== PA2529 TldD/PmbA family protein, Pseudomonas aeruginosa [Q9I0V4] ==

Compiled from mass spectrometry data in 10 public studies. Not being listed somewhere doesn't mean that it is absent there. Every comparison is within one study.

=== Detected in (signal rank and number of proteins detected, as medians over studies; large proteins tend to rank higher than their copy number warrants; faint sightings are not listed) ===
- cultured cells (Pseudomonas aeruginosa with Pseudomonas phage WCHPA-P1) | rank 930 of 3400 (1 study)
- cultured cells | rank 990 of 3100 (8 studies, middle half 900 to 1300)
- cultured cells (Pseudomonas aeruginosa with Pseudomonas phage phiKZ) | rank 1300 of 3000 (2 studies, 1100 to 1500)

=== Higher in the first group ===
- hydrogen peroxide (2 h) vs untreated 2 h control, in Pseudomonas aeruginosa clinical isolate LESB58 grown in cation-adjusted Mueller-Hinton broth: 1.7x (n=4)

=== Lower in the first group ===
- carbenicillin (4 h) vs untreated 4 h control, in Pseudomonas aeruginosa clinical isolate LESB58 grown in cation-adjusted Mueller-Hinton broth: 1.8x (n=4)